ALKBH7 Alpha-ketoglutarate-dependent dioxygenase alkB homolog 7, mitochondrial in Homo sapiens

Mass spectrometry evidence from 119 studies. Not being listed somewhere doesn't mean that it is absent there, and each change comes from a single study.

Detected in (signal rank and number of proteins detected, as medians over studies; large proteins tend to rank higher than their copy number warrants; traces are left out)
colon goblet cells; rank 1600 of 6800 (1 study)
kidney tubules; rank 1600 of 5000 (1 study)
kidney; rank 1900 of 5400 (2 studies, 660 to 3100)
DKFZ-BT40 cells; rank 2000 of 5600 (1 study)
transplanted colon organoids; rank 1900 of 4700 (1 study)
DKFZ-BT66 cells; rank 2200 of 5700 (1 study)
pancreas; rank 2400 of 6200 (1 study)
endometrium; rank 1900 of 4000 (1 study)
occipital artery; rank 2100 of 4200 (1 study)
sperm; rank 2000 of 3600 (4 studies, 1200 to 3300)
left ventricle myocardium; rank 1900 of 2800 (1 study)
hepatocytes; rank 2500 of 4800 (4 studies, 1900 to 2900)
colon organoids; rank 3200 of 7500 (1 study)
temporal artery; rank 2500 of 4200 (1 study)
VL-17A cells; rank 3100 of 6100 (1 study)
NCI-H1975 cells; rank 3700 of 7900 (1 study)
SW1463 cells; rank 3900 of 8600 (1 study)
interventricular septum; rank 3200 of 5400 (1 study)
liver; rank 3300 of 5400 (3 studies, 2300 to 4000)
germinal vesicle oocytes; rank 3500 of 6000 (1 study)
OV231 cells; rank 3900 of 7200 (1 study)
HepG2 cells; rank 4200 of 7900 (6 studies, 3700 to 5700)
left ventricle; rank 3700 of 6200 (3 studies, 3200 to 4200)
right atrium; rank 3400 of 5200 (2 studies, 3400 to 3500)
K562 cells; rank 4200 of 7700 (2 studies, 3600 to 4700)
iPSC-derived cardiomyocytes; rank 3900 of 6200 (3 studies, 3400 to 5300)
LNCaP cells; rank 4000 of 6400 (2 studies, 3600 to 4400)
kidney cortex; rank 3900 of 6200 (1 study)
MM.1S cells; rank 4200 of 6900 (4 studies, 3700 to 5000)
induced pluripotent stem cells; rank 4500 of 7700 (6 studies, 3700 to 5500)
TT cells; rank 4600 of 8100 (1 study)
KM12C cells; rank 4300 of 6800 (1 study)
kidney tubulointerstitium; rank 4300 of 6800 (1 study)
NCI-H2030 cells; rank 4700 of 7900 (1 study)
A2780 cells; rank 4600 of 7300 (1 study)
OVCAR-3 cells; rank 4600 of 7300 (1 study)
DLD-1 cells; rank 5200 of 8900 (3 studies, 4100 to 6700)
RKO cells; rank 4700 of 7300 (1 study)
HEK293T cells; rank 4700 of 7100 (4 studies, 3800 to 6000)
lymphoma cell lines; rank 5300 of 9100 (1 study)
iPSC-derived dopaminergic neurons; rank 5200 of 8800 (1 study)
LNCaP AI cells; rank 4600 of 6700 (1 study)
cancer cell lines; rank 4800 of 7300 (1 study)
U2OS cells; rank 5300 of 8700 (1 study)
iPSC-derived macrophages; rank 5500 of 9100 (1 study)
trophectoderm-like cells; rank 5400 of 8600 (1 study)
SH-SY5Y cells; rank 5700 of 9500 (2 studies, 5500 to 5900)
22Rv1 cells; rank 5000 of 7300 (1 study)
embryonic stem cells; rank 5000 of 7200 (3 studies, 4000 to 5800)
Huh7 cells; rank 5800 of 9500 (2 studies, 5300 to 6300)
PANC-1 cells; rank 5800 of 8600 (1 study)
ovarian tumor; rank 5900 of 8900 (1 study)
SK-MEL-28 cells; rank 6500 of 11000 (1 study)
NCI-H929 cells; rank 5800 of 8500 (1 study)
MCF7 cells; rank 6000 of 8900 (1 study)
prostate cancer cells; rank 6300 of 9600 (1 study)
1321N1 cells; rank 7000 of 11000 (1 study)
MDA-MB-468 cells; rank 7100 of 11000 (1 study)
HCT116 cells; rank 7400 of 11000 (1 study)
LS180 cells; rank 7600 of 11000 (1 study)

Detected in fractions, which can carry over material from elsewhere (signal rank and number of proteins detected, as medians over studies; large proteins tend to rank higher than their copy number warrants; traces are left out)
K562 cells, mitochondria; rank 720 of 3100 (1 study)

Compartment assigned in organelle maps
mitochondrion; NCI-H1975 cells, NCI-H2009 cells, liver, HEK293 cells, SGBS adipocytes
mitochondrial matrix; HCC827 cells

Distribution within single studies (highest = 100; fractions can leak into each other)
endometrium cancer cell lines 100, prostate cancer cell lines 86, autonomic ganglia cancer cell lines 68, liver cancer cell lines 66, down to pleura cancer cell lines 30
MDA-MB-157 cells 100, HCC1419 cells 73, CAL-51 cells 61, SUM149PT cells 56, down to HCC1143 cells 41
HCC1937 cells 100, HCC2157 cells 96, MDA-MB-453 cells 68, MDA-MB-468 cells 66, down to MDA-MB-231 cells 56
hepatocytes 100, liver sinusoidal endothelial cells 5, Kupffer cells 5, hepatic stellate cells 2
HepG2 cells 100, SNU-387 cells 77, HLF cells 67, Hep3B cells 60, down to SNU-182 cells 17
NCI-H1975 cells 100, NCI-H2030 cells 53, SK-MEL-2 cells 31, Jurkat cells 29, down to A431 cells 19
NOMO-1 cells 100, MOLM-16 cells 54, K562 cells 38

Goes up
human 22Rv1 prostate cancer cells vs human RWPE-1 benign prostate epithelial cells | 22Rv1 prostate cancer cells vs benign RWPE-1 cells, both in MEM | 2-fold (n=3)
mitoplasts from human HEK293 cells | ATPAF1, ATPAF2 and FMC1 triple knockout vs wild type | 1.8-fold (n=2)
human HL-60 acute myeloid leukemia cells | venetoclax-azacitidine resistant subline vs parental | 2.9-fold (n=4)
human HT-1080 fibrosarcoma cells | elesclomol with CuCl2 vs vehicle (DMSO) | 1.5-fold (n=3)
human Ff-I01 iPSCs differentiated into hepatocyte-like cells in 2D culture | day 13 of differentiation vs day 0 iPSCs | 1.7-fold (n=3)
human Ff-I01 iPSCs differentiated into hepatocyte-like cells in 2D culture | day 17 of differentiation vs day 0 iPSCs | 2.2-fold (n=2)
human LNCaP prostate cancer cells vs human RWPE-1 benign prostate epithelial cells | LNCaP prostate cancer cells vs benign RWPE-1 cells, both in MEM | 2.4-fold (n=3)
human PC3 prostate cancer cells vs human RWPE-1 benign prostate epithelial cells | PC3 prostate cancer cells vs benign RWPE-1 cells, both in MEM | 2.1-fold (n=3)
laser-microdissected cells from formalin-fixed prostate tissue of a patient with signet ring cell carcinoma | signet ring carcinoma cells vs non-cancerous epithelial cells | 4.4-fold (n=3)
human UM-Chor1 chordoma cells expressing Cas9 | TBXT-inhibiting DARPin D4 vs control DARPin E3_5, both with non-targeting sgRNA | 3.5-fold (n=3)
human UM-Chor1 chordoma cells expressing Cas9 | TBXT-inhibiting DARPin D4 vs control DARPin E3_5, both with IGFBP3 knockout | 1.5-fold (n=3)

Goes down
human A549 lung epithelial cells | A. baumannii outer membrane vesicles (100 μg/ml, 3 h) vs PBS | 1.5-fold (n=5)
human A549 cells | influenza A virus infection (18 h) vs mock | quantified only in mock (n=3)
human A549-ACE2 cells | SARS-CoV-2 infection (24 h) vs uninfected | 1.9-fold (n=2)
10-week cortical organoids differentiated from human induced pluripotent stem cells vs human induced pluripotent stem cells (UCLiOO017-A-1 line) | cortical organoids (IDMA medium) vs undifferentiated iPSCs | quantified only in iPSC (n=3)
human neural stem cells differentiated in culture for 14 days vs human neural stem cells in culture | 14 days of differentiation (PBS) vs undifferentiated | 2.2-fold (n=3)
human DU145 prostate cancer cells | menadione vs untreated | 1.7-fold (n=4)
embryoid bodies differentiated from human HS980 embryonic stem cells vs human HS980 embryonic stem cells | embryoid body differentiation vs undifferentiated stem cells | 1.5-fold (n=3)
patient-derived GNS166 glioma stem cells cultured as adherent neural stem cell cultures | 5 µM FRB44 vs untreated | 1.6-fold (n=4)
mitochondria isolated from human HEK293 cells | MG132 vs untreated, in wild type | 2.1-fold (n=3)
human HEK293 cells | COX6B1 knockout vs wild type | 1.6-fold (n=3)
human HEK293 cells | SDHA knockout vs control | 2.2-fold (n=3)
human HEK293 wild-type cells | hypoxia (1% O2, 1 week) vs normoxia (21% O2) | 2.8-fold (n=3)
CD34-positive hematopoietic stem cells from mobilized peripheral blood of healthy donors, expanded in vitro | 14 days on 2D polystyrene vs day 0 | 1.6-fold (n=4)
CD34-positive hematopoietic stem cells from mobilized peripheral blood of healthy donors, expanded in vitro | 14 days on 3D PDMS scaffolds vs day 0 | 1.7-fold (n=4)
human HMC3 microglial cells | narciclasine (24 h) vs DMSO | 3.2-fold (n=3)
human HMC3 microglial cells | Torin2 (24 h) vs DMSO | 2-fold (n=3)
human HT29 colorectal cancer cells | PHD2 and GSTP1 double knockout vs control | 1.6-fold (n=3)
human Huh7 hepatoma cells | MERS-CoV infection (24 h) vs mock | 1.8-fold (n=3)
H9 human embryonic stem cells differentiating into induced neurons by NGN2 induction | day 1 vs day 0 of neuronal differentiation | 1.4-fold (n=2)
H9 human embryonic stem cells differentiating into induced neurons by NGN2 induction | day 2 vs day 0 of neuronal differentiation | 1.8-fold (n=2)
H9 human embryonic stem cells differentiating into induced neurons by NGN2 induction | day 4 vs day 0 of neuronal differentiation | 1.6-fold (n=2)
H9 human embryonic stem cells differentiating into induced neurons by NGN2 induction | day 6 vs day 0 of neuronal differentiation | 1.6-fold (n=2); this study has 3 more such comparisons
human iPSC-derived cells carrying doxycycline-inducible NGN2, cultured feeder-free | day 7 of neuronal induction vs undifferentiated iPSCs | 1.8-fold (n=3)
human iPSC-derived cells carrying doxycycline-inducible NGN2, cultured feeder-free | day 14 of neuronal induction vs undifferentiated iPSCs | 1.8-fold (n=3)
human induced pluripotent stem cells differentiated into keratinocytes in culture | day 17 of differentiation vs day 0 | 2.1-fold (n=5)
human iPSC-derived macrophages (KOLF2 line) differentiated in culture | LPS (24 h) vs unstimulated | 1.8-fold (n=3)
human KOLF2.1J iPSCs differentiated into neurons in culture | day 7 of neuronal differentiation vs undifferentiated iPSCs | 3.3-fold (n=5)
human KOLF2.1J iPSCs differentiated into neurons in culture | day 10 of neuronal differentiation vs undifferentiated iPSCs | 2.9-fold (n=5)
human KOLF2.1J iPSCs differentiated into neurons in culture | day 21 of neuronal differentiation vs undifferentiated iPSCs | quantified only in day 0 (n=5)
human iPSC-derived (KOLF2.1J) neurons differentiated for 21 days | H1N1 (MOI 5, 48 h) vs mock infection | 2.4-fold (n=3)
human Ff-I01 iPSCs differentiated into hepatocyte-like cells in 2D culture | day 4 of differentiation vs day 0 iPSCs | 1.5-fold (n=2)
human JMSU1 bladder cancer cells | erdafitinib-resistant vs parental | 2.1-fold (n=3)
human MM.1S multiple myeloma cells | E14 (1 µM, 18 h) vs DMSO | 2.6-fold (n=4)
human NCI-H1944 lung adenocarcinoma cells | IFN-γ (24 h) vs no IFN-γ, both with negative control siRNA | 1.7-fold (n=3)
human NCI-H1944 lung adenocarcinoma cells | IFN-γ (48 h) vs no IFN-γ, both with negative control siRNA | 2.5-fold (n=3)
human NCI-H1944 lung adenocarcinoma cells | IFN-γ (24 h) vs no IFN-γ, both with PTP4A1 siRNA | 1.3-fold (n=3)
human RD embryonal rhabdomyosarcoma cells | STAU1 knockdown vs control | 1.5-fold (n=3)
human RWPE-1 benign prostate epithelial cells | KSFM vs MEM culture medium in RWPE-1 cells | 1.9-fold (n=3)
in vitro differentiated human SGBS adipocytes | 10 µM TBBPA vs DMSO (8 days) | 2-fold (n=4)
PMA-differentiated human THP-1 macrophages | MVA infection (12 h) vs mock-infected (12 h) | 1.4-fold (n=2)
human naive pluripotent stem cells differentiated in 2D culture toward trophectoderm | 2% DMSO vs N2B27 medium without DMSO | 1.5-fold
human VL-17A cells (HepG2 derivative overexpressing alcohol dehydrogenase and CYP2E1) | 100 mM ethanol for 48 h vs untreated | 1.8-fold (n=5)

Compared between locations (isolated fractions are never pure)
Homo sapiens CD4+ T cells | membrane/organelle fraction vs cytosol, resting cells | 2.4-fold higher (n=3)
Homo sapiens | hepatic stellate cells vs hepatocytes | 39-fold lower (n=3)
Homo sapiens | HepG2 cells vs PH5CH hepatocytes | 2.9-fold higher (n=3)
Homo sapiens | liver sinusoidal endothelial cells vs hepatocytes | 20-fold lower (n=3)
extracellular vesicles from human MDA-MB-231 breast cancer cells | MoVes vs small EVs | 12-fold higher (n=3)